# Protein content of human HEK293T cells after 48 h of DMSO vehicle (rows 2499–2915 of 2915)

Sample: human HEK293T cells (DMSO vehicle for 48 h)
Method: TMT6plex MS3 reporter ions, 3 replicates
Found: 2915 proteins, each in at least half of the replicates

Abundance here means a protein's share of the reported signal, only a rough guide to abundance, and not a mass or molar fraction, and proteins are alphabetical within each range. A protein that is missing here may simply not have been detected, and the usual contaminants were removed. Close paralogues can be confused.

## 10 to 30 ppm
NUP98/PHF23 fusion 2 protein (A0A142I7X2); E3 ubiquitin-protein ligase RING1 (A0A1U9X8F1); Superkiller complex protein 2 (A0A1U9X8I7); PC1/MRPS28 fusion protein (A5Y5A3); cDNA FLJ78693, highly similar to Homo sapiens TAF6-like RNA polymerase II, p300/CBP-associated factor (PCAF)-associated factor, 65kDa (TAF6L), mRNA (A8K0D4); Malic enzyme (A8K168); cDNA FLJ78094, highly similar to Homo sapiens myeloid leukemia factor 2, mRNA (A8K1F4); cDNA FLJ75337 (A8K4P8).
cDNA FLJ76394, highly similar to Homo sapiens CGI-121 protein (CGI-121), mRNA (A8K4V6); Alpha-mannosidase (A8K6A7); cDNA FLJ76871, highly similar to Homo sapiens DEAH (Asp-Glu-Ala-His) box polypeptide 38 (DHX38), mRNA (A8K6G9); cDNA FLJ75877, highly similar to Homo sapiens 5'-nucleotidase, cytosolic II (NT5C2), mRNA (A8K6K2); cDNA FLJ75881, highly similar to Homo sapiens transferrin receptor (p90, CD71) (TFRC), mRNA (A8K6Q8); cDNA FLJ77568 (A8K6R5); DNA primase large subunit (A8K7A0); cDNA FLJ75839, highly similar to Homo sapiens phosphatidylserine synthase 1 (PTDSS1), mRNA (A8KAH1).
ATP-binding cassette sub-family B member 10, mitochondrial (ABCB10) [Q9NRK6]; Activator of basal transcription 1 (ABT1) [Q9ULW3]; Very long-chain specific acyl-CoA dehydrogenase, mitochondrial (ACADVL) [P49748]; Actin-related protein 8 (ACTR8) [Q9H981]; Disintegrin and metalloproteinase domain-containing protein 9 (ADAM9) [Q13443]; ADP-dependent glucokinase (ADPGK) [Q9BRR6]; Adenylate kinase isoenzyme 1 (AK1) [Q5T9B7]; Aldo-keto reductase family 1 member A1 (AKR1A1) [P14550].
Anaphase-promoting complex subunit 1 (ANAPC1) [Q9H1A4]; Anaphase-promoting complex subunit 5 (ANAPC5) [Q9UJX4]; Ankyrin repeat and KH domain-containing protein 1 (ANKHD1) [Q8IWZ3]; Annexin A4 (ANXA4) [P09525]; MICOS complex subunit (APOOL) [A0A087WYF7]; ADP-ribosylation factor 1 (ARF1) [P84077]; Rho GTPase-activating protein 17 (ARHGAP17) [Q68EM7]; E3 ubiquitin-protein ligase ARIH1 (ARIH1) [Q9Y4X5].
ADP-ribosylation factor-like protein 1 (ARL1) [P40616]; ADP-ribosylation factor-like protein 8A (ARL8A) [Q96BM9]; Beta-arrestin-1 (ARRB1) [P49407]; Histone chaperone ASF1A (ASF1A) [Q9Y294]; Autophagy-related protein 9 (ATG9A) [A0A024R438]; ATP synthase subunit a (ATP6) [A6YW31]; V-type proton ATPase subunit F (ATP6V1F) [Q16864]; V-type proton ATPase subunit G 1 (ATP6V1G1) [O75348].
Terpene cyclase/mutase family member (B2R694); Na(+)/H(+) exchange regulatory cofactor NHE-RF (B2R6A3); Serine/threonine-protein kinase PLK (B2R841); cDNA, FLJ94230, highly similar to Homo sapiens thioredoxin-like 1 (TXNL1), mRNA (B2R960); cDNA, FLJ94919, highly similar to Homo sapiens protein phosphatase 1, regulatory (inhibitor) subunit 12A (PPP1R12A), mRNA (B2RAH5); Proteasome assembly chaperone 1 (B2RD51); cDNA, FLJ96603, highly similar to Homo sapiens actin-related protein 10 homolog (S. cerevisiae) (ACTR10), mRNA (B2RDG9); cDNA, FLJ96613, highly similar to Homo sapiens vacuolar protein sorting 33A (yeast) (VPS33A), mRNA (B2RDH6).
Actin-related protein 2/3 complex subunit 5 (B3KPC7); cDNA FLJ38538 fis, clone HCHON2001407, highly similar to LanC-like protein 2 (B3KTN5); cDNA FLJ40986 fis, clone UTERU2014898, highly similar to Vacuolar ATP synthase subunit H (EC 3.6.3.14) (B3KUZ7); cDNA FLJ56402, highly similar to Tripeptidyl-peptidase 1 (EC 3.4.14.9) (B4DIV8); Chitinase domain-containing protein 1 (B4DN31); cDNA FLJ57133, highly similar to Bifunctional purine biosynthesis protein PURH (B4DP06); cDNA FLJ55583, highly similar to Polypyrimidine tract-binding protein 2 (B4DSU5); cDNA FLJ54713, highly similar to Gephyrin (B7Z2B5).
cDNA FLJ54854, highly similar to Junctional adhesion molecule A (B7Z5W1); Apoptosis regulator BAX (BAX) [Q07812]; Bromodomain adjacent to zinc finger domain protein 2A (BAZ2A) [Q9UIF9]; Bcl-2-like protein 13 (BCL2L13) [Q9BXK5]; Bridging integrator 1, isoform CRA_k (BIN1) [A0A024RAF1]; Baculoviral IAP repeat-containing protein 5 (BIRC5) [O15392]; Golgi-resident adenosine 3',5'-bisphosphate 3'-phosphatase (BPNT2) [Q9NX62]; Integrator complex assembly factor BRAT1 (BRAT1) [Q6PJG6].
BRI3-binding protein (BRI3BP) [Q8WY22]; Peregrin (BRPF1) [P55201]; TATA-binding protein-associated factor 172 (BTAF1) [A0A0A0MTH9]; Alternative protein C11orf48 (C11orf48) [L0R588]; Chromosome 7 open reading frame 21 (C7orf21) [A0A090N8Q3]; Chromosome 9 open reading frame 32, isoform CRA_a (C9orf32) [A0A024R8E4]; Calcium/calmodulin-dependent protein kinase type II subunit delta (CAMK2D) [E9PF82]; Coiled-coil and C2 domain-containing protein 1A (CC2D1A) [Q6P1N0].
Translation initiation factor eIF2 assembly protein (CDC123) [O75794]; Sororin (CDCA5) [B5MBX0]; Cell division cycle associated 7-like, isoform CRA_d (CDCA7L) [A0A024RA51]; CDKN2A-interacting protein (CDKN2AIP) [Q9NXV6]; Centrosomal protein of 170 kDa (CEP170) [Q5SW79]; Choline/ethanolamine phosphotransferase 1, isoform CRA_b (CEPT1) [A0A024R0C0]; Ceroid-lipofuscinosis neuronal protein 5 (CLN5) [A0A024R644]; Calponin (CNN2) [B4DUT8].
Bifunctional coenzyme A synthase (COASY) [Q13057]; Conserved oligomeric Golgi complex subunit 5 (COG5) [Q9UP83]; Cysteine and glycine-rich protein 2 (CSRP2) [F8VW96]; Dipeptidyl peptidase 1 (CTSC) [P53634]; Pre-mRNA-splicing factor CWC22 homolog (CWC22) [Q9HCG8]; Spliceosome-associated protein CWC27 homolog (CWC27) [Q6UX04]; NADH-cytochrome b5 reductase 1 (CYB5R1) [Q9UHQ9]; Dystroglycan 1 (Dystrophin-associated glycoprotein 1), isoform CRA_a (DAG1) [A0A024R2W4].
DCN1-like protein (DCUN1D5) [A0A024R3A2]; Derlin-1 (DERL1) [Q9BUN8]; DKFZP586J0619 protein (DKFZP586J0619) [A4D213]; Dolichyldiphosphatase 1 (DOLPP1) [Q86YN1]; Dihydropyrimidinase-related protein 3 (DPYSL3) [Q14195]; Dr1-associated corepressor (DRAP1) [C9JCC6]; Elongation factor-like GTPase 1 (EFL1) [Q7Z2Z2]; EH-domain containing 4, isoform CRA_a (EHD4) [A0A024R9N6].
Eukaryotic translation initiation factor 2D (EIF2D) [P41214]; Eukaryotic initiation factor 4A-II (EIF4A2) [Q14240]; Very long chain fatty acid elongase 1 (ELOVL1) [Q9BW60]; Elongator complex protein 3 (ELP3) [Q9H9T3]; ER membrane protein complex subunit 3 (EMC3) [Q9P0I2]; Histone acetyltransferase p300 (EP300) [Q09472]; Epiplakin (EPPK1) [P58107]; EPS15L1 protein (EPS15L1) [A5PKY0].
GTPase Era, mitochondrial (ERAL1) [O75616]; General transcription and DNA repair factor IIH helicase subunit XPD (ERCC2) [P18074]; ESF1 homolog (ESF1) [Q9H501]; 2-oxoisovalerate dehydrogenase subunit alpha (F5H5P2); Fumarylacetoacetase (FAH) [P16930]; Constitutive coactivator of PPAR-gamma-like protein 1 (FAM120A) [Q9NZB2]; Protein FAM210A (FAM210A) [Q96ND0]; Fanconi anemia group D2 protein (FANCD2) [Q9BXW9].
FAST kinase domain-containing protein 5, mitochondrial (FASTKD5) [Q7L8L6]; Fracture callus 1 homolog (Rat) (FXC1) [B2R4A9]; Forty-two-three domain containing 1, isoform CRA_a (FYTTD1) [A0A024R9K4]; Galactokinase (GALK1) [P51570]; Neutral alpha-glucosidase AB (GANAB) [Q14697]; Glutamyl-tRNA(Gln) amidotransferase subunit B, mitochondrial (GATB) [O75879]; Lysophospholipase D GDPD1 (GDPD1) [Q8N9F7]; Golgi to ER traffic protein 4 homolog (GET4) [Q7L5D6].
Glomulin (GLMN) [Q92990]; GDP-mannose pyrophosphorylase B, isoform CRA_a (GMPPB) [A0A024R329]; Guanine nucleotide-binding protein G(i) subunit alpha-1 (GNAI1) [P63096]; Golgin subfamily A member 2 (GOLGA2) [Q08379]; Golgi integral membrane protein 4 (GOLIM4) [O00461]; Glycogen synthase kinase 3 alpha, isoform CRA_a (GSK3A) [A0A024R0L5]; Glutathione S-transferase pi (GSTP1) [C7DJS2]; Transcription initiation factor IIE subunit beta (GTF2E2) [P29084].
General transcription factor 3C polypeptide 5 (GTF3C5) [Q9Y5Q8]; Glutamyl-tRNA(Gln) amidotransferase subunit C, mitochondrial (H0YIV9); HAUS augmin-like complex subunit 8 (HAUS8) [Q9BT25]; Hepatoma-derived growth factor (HDGF) [P51858]; Protein HGH1 homolog (HGH1) [Q9BTY7]; HLA class I histocompatibility antigen, alpha chain G (HLA-G) [P17693]; Heterogeneous nuclear ribonucleoprotein D-like (HNRNPDL) [O14979]; Homeobox protein Hox-D13 (HOXD13) [P35453].
3-keto-steroid reductase/17-beta-hydroxysteroid dehydrogenase 7 (HSD17B7) [P56937]; Putative heat shock protein HSP 90-beta 4 (HSP90AB4P) [Q58FF6]; Hsp70-binding protein 1 (HSPBP1) [Q9NZL4]; Dynein axonemal assembly factor 10 (HZGJ) [Q86YQ0]; Isocitrate dehydrogenase [NAD] subunit gamma, mitochondrial (IDH3G) [P51553]; NF-kappa-B essential modulator (IKBKG) [Q9Y6K9]; Alpha-internexin (INA) [Q16352]; Integrator complex subunit 7 (INTS7) [Q9NVH2].
IST1 homolog (IST1) [P53990]; Inositol 1,4,5-trisphosphate-gated calcium channel ITPR3 (ITPR3) [Q14573]; Histone acetyltransferase KAT7 (KAT7) [O95251]; Katanin p60 ATPase-containing subunit A-like 2 (KATNAL2) [Q8IYT4]; Protein CIP2A (KIAA1524) [A0A087X211]; Kinesin-like protein KIF23 (KIF23) [Q02241]; Kinesin light chain 2 (KLC2) [Q9H0B6]; Histone-lysine N-methyltransferase 2A (KMT2A) [Q03164].
Dolichyl-diphosphooligosaccharide--protein glycosyltransferase subunit KCP2 (KRTCAP2) [Q8N6L1]; L(3)mbt-like 2 (Drosophila), isoform CRA_e (L3MBTL2) [A0A0S2Z5X6]; Laminin subunit beta-1 (LAMB1) [G3XAI2]; Laminin subunit gamma-1 (LAMC1) [P11047]; Lysosome-associated membrane glycoprotein 1 (LAMP1) [P11279]; DNA ligase 3 (LIG3) [P49916]; Lipase maturation factor 2 (LMF2) [Q9BU23]; Protein LSM14 homolog A (LSM14A) [Q8ND56].
E3 ubiquitin-protein ligase listerin (LTN1) [O94822]; ADP-ribose glycohydrolase MACROD1 (MACROD1) [Q9BQ69]; Dual specificity mitogen-activated protein kinase kinase 2 (MAP2K2) [P36507]; Mitogen-activated protein kinase kinase kinase kinase 4 (MAP4K4) [A0A0D9SEY1]; E3 ubiquitin-protein ligase MARCHF5 (MARCHF5) [Q9NX47]; MAU2 chromatid cohesion factor homolog (MAU2) [Q9Y6X3]; Multiple coagulation factor deficiency protein 2 (MCFD2) [Q8NI22]; Mediator of RNA polymerase II transcription subunit 15 (MED15) [Q96RN5].
Microfibrillar-associated protein 1 (MFAP1) [P55081]; Helicase MOV-10 (MOV10) [Q9HCE1]; Large ribosomal subunit protein mL38 (MRPL38) [Q96DV4]; Mitochondrial ribosomal protein S2, isoform CRA_a (MRPS2) [A0A024R8D4]; Small ribosomal subunit protein bS21m (MRPS21) [P82921]; RNA-binding protein Musashi homolog 1 (MSI1) [O43347]; Metal-response element-binding transcription factor 2 (MTF2) [Q9Y483]; Translation initiation factor IF-2, mitochondrial (MTIF2) [P46199].
NEDD8-activating enzyme E1 regulatory subunit (NAE1) [Q13564]; Condensin-2 complex subunit D3 (NCAPD3) [P42695]; Condensin-2 complex subunit G2 (NCAPG2) [Q86XI2]; NADH dehydrogenase [ubiquinone] 1 beta subcomplex subunit 8, mitochondrial (NDUFB8) [O95169]; Negative elongation factor B (NELFB) [Q8WX92]; NHL repeat-containing protein 2 (NHLRC2) [Q8NBF2]; Nucleolar MIF4G domain-containing protein 1 (NOM1) [Q5C9Z4]; NudC domain-containing protein 1 (NUDCD1) [Q96RS6].
Oxidized purine nucleoside triphosphate hydrolase (NUDT1) [P36639]; Tudor-interacting repair regulator protein (NUDT16L1) [Q9BRJ7]; Origin recognition complex, subunit 5-like (Yeast) (ORC5L) [A4D0P7]; p16-ACT fusion protein (p16ink4a) [R9S252]; Polyadenylate-binding protein-interacting protein 2 (PAIP2) [Q9BPZ3]; PAX3- and PAX7-binding protein 1 (PAXBP1) [Q9Y5B6]; Choline-phosphate cytidylyltransferase A (PCYT1A) [C9JEJ2]; [Pyruvate dehydrogenase (acetyl-transferring)] kinase isozyme 3, mitochondrial (PDK3) [Q15120].
Pyridoxal kinase (PDXK) [O00764]; Peflin (PEF1) [Q9UBV8]; Phosphoinositide-3-kinase, regulatory subunit 4 (PIK3R4) [A0JP11]; PIN2/TERF1-interacting telomerase inhibitor 1 (PINX1) [Q96BK5]; Phosphatidylinositol 5-phosphate 4-kinase type-2 gamma (PIP4K2C) [Q8TBX8]; Phospholipase A-2-activating protein (PLAA) [Q9Y263]; Phosphoinositide phospholipase C (PLCG1) [Q4LE43]; Phospholipase D family, member 3, isoform CRA_b (PLD3) [A0A024R0Q4].
Plastin-1 (PLS1) [Q14651]; Protein O-glucosyltransferase 3 (POGLUT3) [Q7Z4H8]; DNA polymerase (POLA1) [A6NMQ1]; DNA-directed RNA polymerase II subunit RPB7 (POLR2G) [P62487]; RING-type E3 ubiquitin-protein ligase PPIL2 (PPIL2) [Q13356]; Protein phosphatase 2, regulatory subunit B (B56), delta isoform, isoform CRA_d (PPP2R5D) [A0A024RD11]; Serine/threonine-protein phosphatase 4 regulatory subunit 3A (PPP4R3A) [Q6IN85]; Serine/threonine-protein phosphatase 6 regulatory subunit 1 (PPP6R1) [Q9UPN7].
Peptidylprolyl isomerase domain and WD repeat-containing protein 1 (PPWD1) [Q96BP3]; Preimplantation protein 3, isoform CRA_a (PREI3) [A0A024R3X9]; 5'-AMP-activated protein kinase subunit gamma-1 (PRKAG1) [P54619]; Major prion protein (PRNP) [O75942]; 26S proteasome non-ATPase regulatory subunit 9 (PSMD9) [O00233]; Proteasome assembly chaperone 2 (PSMG2) [Q969U7]; Partner of Y14 and mago (PYM1) [Q9BRP8]; DNA primase (Q53F98).
Lipase (Q6ZUY8); Dolichyl-phosphate beta-glucosyltransferase (Q9HC03); Glutamine-rich 1 (QRICH1) [A1L3Z9]; Glutamyl-tRNA(Gln) amidotransferase subunit A, mitochondrial (QRSL1) [B2RBJ8]; Ras-related protein Rab-24 (RAB24) [Q969Q5]; Rab3 GTPase-activating protein catalytic subunit (RAB3GAP1) [Q15042]; Rab-like protein 3 (RABL3) [Q5HYI8]; Ran-binding protein 6 (RANBP6) [O60518].
Ras-related protein Rap-1A (RAP1A) [P62834]; Rap1 GTPase-GDP dissociation stimulator 1 (RAP1GDS1) [P52306]; Receptor associated protein 80, isoform CRA_c (RAP80) [A0A024R7R0]; Putative RNA-binding protein 15B (RBM15B) [Q8NDT2]; RNA binding motif single stranded interacting protein 1 isoform 2 (RBMS1) [A0A0S2Z4B3]; Retinol dehydrogenase 11 (RDH11) [Q8TC12]; Rhomboid domain-containing protein 2 (RHBDD2) [Q6NTF9]; Ribonuclease H2 subunit B (RNASEH2B) [Q5TBB1].
Ribulose-phosphate 3-epimerase (RPE) [Q96AT9]; Ribonuclease P protein subunit p14 (RPP14) [O95059]; Related RAS viral (R-ras) oncogene homolog, isoform CRA_a (RRAS) [A0A024QZF2]; Ras-responsive element-binding protein 1 (RREB1) [Q92766]; Serine--tRNA ligase, mitochondrial (SARS2) [Q9NP81]; Saccharopine dehydrogenase-like oxidoreductase (SCCPDH) [Q8NBX0]; 45 kDa calcium-binding protein (SDF4) [Q9BRK5]; SEC23-interacting protein (SEC23IP) [Q9Y6Y8].
Protein transport protein Sec24A (SEC24A) [O95486]; Serine incorporator 1 (SERINC1) [Q9NRX5]; Serpin peptidase inhibitor, clade B (Ovalbumin), member 6, isoform CRA_a (SERPINB6) [A0A024QZX3]; Superkiller complex protein 3 (SKIC3) [Q6PGP7]; Equilibrative nucleoside transporter 1 (SLC29A1) [Q99808]; Large neutral amino acids transporter small subunit 1 (SLC7A5) [Q01650]; SWI/SNF-related matrix-associated actin-dependent regulator of chromatin subfamily A member 2 (SMARCA2) [P51531]; Sorting nexin-9 (SNX9) [Q9Y5X1].
Transcription factor Sp1 (SP1) [P08047]; Kinetochore protein Spc24 (SPC24) [Q8NBT2]; Serine arginine-rich pre-mRNA splicing factor SR-A1, isoform CRA_a (SR-A1) [A0A024QZH6]; Serine/arginine-rich splicing factor 12 (SRSF12) [Q8WXF0]; Striatin (STRN) [O43815]; Protein TASOR 2 (TASOR2) [Q5VWN6]; TBC1 domain family member 4 (TBC1D4) [O60343]; Telomeric repeat-binding factor 2 (TERF2) [Q15554].
Telomeric repeat-binding factor 2-interacting protein 1 (TERF2IP) [Q9NYB0]; Mitochondrial import inner membrane translocase subunit Tim17-A (TIMM17A) [Q99595]; Transmembrane protein 161A (TMEM161A) [Q9NX61]; Cell cycle control protein 50A (TMEM30A) [Q9NV96]; Trimethyllysine dioxygenase, mitochondrial (TMLHE) [Q9NVH6]; Mitochondrial import receptor subunit TOM7 homolog (TOMM7) [Q9P0U1]; TraB domain-containing protein (TRABD) [J3KPT4]; Multifunctional methyltransferase subunit TRM112-like protein (TRMT112) [Q9UI30].
TSC22 domain family protein 3 (TSC22D3) [Q99576]; Translin-associated factor X, isoform CRA_c (TSNAX) [A0A024R3V8]; Tetratricopeptide repeat protein 4 (TTC4) [O95801]; Tubulin alpha chain-like 3 (TUBAL3) [A6NHL2]; Thioredoxin domain-containing protein 9 (TXNDC9) [O14530]; Thioredoxin-like protein 4A (TXNL4A) [P83876]; Ubiquitin-like modifier-activating enzyme 5 (UBA5) [Q9GZZ9]; Ubiquitin-conjugating enzyme E2 A (UBE2A) [P49459].
Ubiquitin-conjugating enzyme E2 C (UBE2C) [O00762]; Ubiquitin-conjugating enzyme E2 D2 (UBE2D2) [A0A0A0MQU3]; Ubiquitin-conjugating enzyme E2 J1 (UBE2J1) [Q9Y385]; Ubiquitin-conjugating enzyme E2 L5 (UBE2L5) [A0A1B0GUS4]; Ubiquitin-conjugating enzyme E2 S (UBE2S) [Q16763]; Ubiquitin domain-containing protein UBFD1 (UBFD1) [O14562]; E3 ubiquitin-protein ligase UBR5 (UBR5) [O95071]; UDP-glucose 6-dehydrogenase (UGDH) [O60701].
Unc-84 homolog A (C. elegans) (UNC84A) [A4D2Q0]; USP19 protein (USP19) [A5PL36]; Something about silencing protein 10 (UTP3) [Q9NQZ2]; Vacuolar protein sorting-associated protein 72 homolog (VPS72) [Q15906]; WASH complex subunit 2C (WASHC2C) [Q9Y4E1]; WW domain-binding protein 2 (WBP2) [Q969T9]; WD repeat-containing protein 6 (WDR6) [A0A087X295]; Serine/threonine-protein kinase WNK1 (WNK1) [Q9H4A3].
Xaa-Pro aminopeptidase 3 (XPNPEP3) [Q9NQH7]; YEATS domain-containing protein 4 (YEATS4) [O95619]; Zinc finger C3HC-type protein 1 (ZC3HC1) [Q86WB0]; Zinc finger CCHC domain-containing protein 8 (ZCCHC8) [Q6NZY4]; Zinc finger protein 280C (ZNF280C) [Q8ND82]; Zinc finger protein 318 (ZNF318) [Q5VUA4]; Zinc finger protein 732 (ZNF732) [B4DXR9].

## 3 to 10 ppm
Kelch-like protein 7 (A8K364); cDNA FLJ75154, highly similar to Homo sapiens heterogeneous nuclear ribonucleoprotein C (C1/C2), mRNA (A8K9A4); cDNA FLJ76725, highly similar to Homo sapiens L-2-hydroxyglutarate dehydrogenase (L2HGDH), mRNA (A8K9B2); EKC/KEOPS complex subunit TPRKB (A9UK02); Protein AAR2 homolog (AAR2) [Q9Y312]; Multidrug resistance-associated protein 1 (ABCC1) [P33527]; Costars family protein ABRACL (ABRACL) [Q9P1F3]; AF4/FMR2 family member 4 (AFF4) [Q9UHB7]; Aldehyde dehydrogenase family 16 member A1 (ALDH16A1) [Q8IZ83]; Acylamino-acid-releasing enzyme (APEH) [C9JIF9]; Arfaptin-2 (ARFIP2) [P53365]; Arginase (ARG2) [A0A024R6A0].
AT-rich interactive domain-containing protein 1B (ARID1B) [Q8NFD5]; AT-rich interactive domain-containing protein 2 (ARID2) [Q68CP9]; ATPase family AAA domain-containing protein 5 (ATAD5) [Q96QE3]; V-type proton ATPase subunit S1 (ATP6AP1) [Q15904]; Serine/threonine-protein kinase ATR (ATR) [Q13535]; Dual specificity protein phosphatase (B2RAL9); Carboxymethylenebutenolidase homolog (B2RD36); cDNA FLJ54710, highly similar to Target of Myb protein 1 (B4DKQ5); Mitochondrial fission regulator (B4DRE5); MICOS complex subunit MIC60 (B4E2B5); cDNA FLJ54912, highly similar to 60 kDa heat shock protein, mitochondrial (B7Z4F6); cDNA FLJ53906, highly similar to Tubulin beta chain (B7Z4N1).
cDNA FLJ57046, highly similar to Lysosomal alpha-glucosidase (EC 3.2.1.20) (B7Z5V6); BRISC and BRCA1-A complex member 2 (BABAM2) [Q9NXR7]; Dual E2 ubiquitin-conjugating enzyme/E3 ubiquitin-protein ligase BIRC6 (BIRC6) [Q9NR09]; Cyclin-dependent kinase 9 (CDK9) [P50750]; CDKN2AIP N-terminal-like protein (CDKN2AIPNL) [Q96HQ2]; Centromere protein I (CENPI) [Q92674]; Chromodomain-helicase-DNA-binding protein 2 (CHD2) [O14647]; Chromodomain-helicase-DNA-binding protein 8 (CHD8) [Q9HCK8]; Methylosome subunit pICln (CLNS1A) [P54105]; Atypical kinase COQ8A, mitochondrial (COQ8A) [Q8NI60]; Cytochrome c oxidase subunit I (COX1) [A0A1W6EQF1]; Cleavage and polyadenylation specificity factor subunit 4 (CPSF4) [O95639].
Homeobox protein cut-like 1 (CUX1) [P39880]; ATP-dependent RNA helicase DDX19B (DDX19B) [H3BQK0]; Deoxyhypusine synthase (DHPS) [A0A087WZK0]; 2-oxoadipate dehydrogenase complex component E1 (DHTKD1) [Q96HY7]; ATP-dependent RNA helicase DHX29 (DHX29) [A0A087WYN9]; Endoribonuclease Dicer (DICER1) [Q9UPY3]; Uncharacterized protein DKFZp686A15170 (DKFZp686A15170) [Q68DG4]; Eukaryotic translation initiation factor 4E transporter (EIF4ENIF1) [Q9NRA8]; Band 4.1-like protein 5 (EPB41L5) [Q9HCM4]; Epsin-1 (EPN1) [Q9Y6I3]; Establishment of cohesion 1 homolog 1 (S. cerevisiae), isoform CRA_b (ESCO1) [A0A024RC19]; Exocyst complex component 5 (EXOC5) [A0A0A0MSI8].
Rac GTPase-activating protein 1 (FKSG42) [Q9BZ74]; Farnesyltransferase, CAAX box, alpha, isoform CRA_a (FNTA) [D3DSY9]; GIPC PDZ domain containing family, member 1, isoform CRA_a (GIPC1) [A0A024R7I0]; Mannose-1-phosphate guanylyltransferase regulatory subunit alpha (GMPPA) [Q96IJ6]; Golgi phosphoprotein 3 (GOLPH3) [Q9H4A6]; Vesicle transport protein GOT1B (GOLT1B) [Q9Y3E0]; Golgi pH regulator B (GPR89B) [P0CG08]; Glutamic pyruvate transaminase (Alanine aminotransferase) 2, isoform CRA_b (GPT2) [A0A024R6R2]; Maleylacetoacetate isomerase (GSTZ1) [G3V4T6]; Transcription initiation factor IIB (GTF2B) [Q00403]; 5-taurinomethyluridine-[tRNA] synthase subunit GTPB3, mitochondrial (GTPBP3) [Q969Y2]; Hepatoma-derived growth factor-related protein 3 (HDGFL3) [Q9Y3E1].
HLA class I histocompatibility antigen, C alpha chain (HLA-C) [P10321]; Hydroxymethylglutaryl-CoA lyase, mitochondrial (HMGCL) [P35914]; Lysine-specific demethylase 3B (KDM3B) [Q7LBC6]; KIAA0528, isoform CRA_b (KIAA0528) [A0A024RB03]; Endoribonuclease LACTB2 (LACTB2) [Q53H82]; Lymphocyte cytosolic protein 1 (L-plastin), isoform CRA_a (LCP1) [A0A024RDT4]; Lethal(2) giant larvae protein homolog 1 (LLGL1) [Q15334]; Leucine-rich repeat and WD repeat-containing protein 1 (LRWD1) [Q9UFC0]; Germinal-center associated nuclear protein (MCM3AP) [O60318]; Mediator of RNA polymerase II transcription subunit 1 (MED1) [Q15648]; 55 kDa erythrocyte membrane protein (MPP1) [Q00013]; Nuclear receptor subfamily 2, group F, member 2, isoform CRA_a (NR2F2) [F1D8R0].
Propionyl-CoA carboxylase beta chain, mitochondrial (PCCB) [E7EX59]; [Pyruvate dehydrogenase (acetyl-transferring)] kinase isozyme 1, mitochondrial (PDK1) [Q15118]; DNA-directed RNA polymerase III subunit RPC1 (POLR3A) [O14802]; Paraoxonase 2, isoform CRA_a (PON2) [A0A0J9YXF2]; Calcineurin subunit B type 1 (PPP3R1) [D3YTA9]; Serine/threonine-protein phosphatase (PPP4C) [A0A024R625]; Phosphoribosyl pyrophosphate synthase-associated protein 1 (PRPSAP1) [Q14558]; PSME3-interacting protein (PSME3IP1) [Q9GZU8]; DNA helicase (Q53HJ4); Ras-related protein Rab-5B (RAB5B) [P61020]; RNA-binding motif protein, X-linked 2 (RBMX2) [Q9Y388]; Rho-related GTP-binding protein RhoC (RHOC) [Q5JR05].
60S ribosomal protein L22-like 1 (RPL22L1) [H0Y8C2]; Ribonuclease P protein subunit p25-like protein (RPP25L) [Q8N5L8]; Ribosomal protein S19 binding protein 1, isoform CRA_a (RPS19BP1) [A0A024R1T1]; Ras-related protein R-Ras2 (RRAS2) [P62070]; RWD domain-containing protein 1 (RWDD1) [Q9H446]; Succinate dehydrogenase assembly factor 3, mitochondrial (SDHAF3) [Q9NRP4]; Epimerase family protein SDR39U1 (SDR39U1) [Q9NRG7]; Histone-lysine N-methyltransferase SETD1A (SETD1A) [O15047]; Solute carrier family 30 (Zinc transporter), member 9, isoform CRA_b (SLC30A9) [A0A024R9W8]; Nesprin-2 (SYNE2) [Q8WXH0]; Transcription elongation factor, mitochondrial (TEFM) [Q96QE5]; Alpha-globin transcription factor CP2 (TFCP2) [Q12800].
TIMELESS-interacting protein (TIPIN) [Q9BVW5]; DNA topoisomerase 2-binding protein 1 (TOPBP1) [Q92547]; Tripeptidyl-peptidase 2 (TPP2) [Q5VZU9]; TSC22 domain family protein 4 (TSC22D4) [Q9Y3Q8]; Testis-specific Y-encoded-like protein 1 (TSPYL1) [Q9H0U9]; Titin (TTN) [Q8WZ42]; Tubulin alpha-1A chain (TUBA1A) [Q71U36]; Ubiquitin carboxyl-terminal hydrolase 16 (USP16) [Q9Y5T5]; Vacuolar protein sorting-associated protein 18 homolog (VPS18) [Q9P253]; Telomerase Cajal body protein 1 (WRAP53) [Q9BUR4]; YTH domain-containing family protein 3 (YTHDF3) [A0A087WY31].

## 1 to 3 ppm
cDNA FLJ77548, highly similar to Homo sapiens bin3, bicoid-interacting 3, homolog (Drosophila) (BCDIN3), mRNA (A8K5Q1); Actin-related protein 6 (ACTR6) [Q9GZN1]; Arf-GAP with SH3 domain, ANK repeat and PH domain-containing protein 2 (ASAP2) [O43150]; cDNA, FLJ95010, highly similar to Homo sapiens Bloom syndrome (BLM), mRNA (B2RAN0); cDNA FLJ57399, highly similar to HIV-1 Rev-binding protein 2 (B4DMS5); Bromodomain-containing protein 3 (BRD3) [Q15059]; Core-binding factor subunit beta (CBFB) [Q13951]; Exocyst complex component 7 (EXOC7) [Q9UPT5]; IQ motif containing GTPase activating protein 2, isoform CRA_b (IQGAP2) [A0A024RAJ8]; Lysine-specific demethylase 4A (KDM4A) [O75164]; Protein MON2 homolog (MON2) [Q7Z3U7]; NMDA receptor regulated 1-like (NARG1L) [A4FU51]; Protein O-GlcNAcase (OGA) [O60502]; Acetyl-coenzyme A transporter 1 (SLC33A1) [O00400]; Transmembrane protein 126A (TMEM126A) [Q9H061].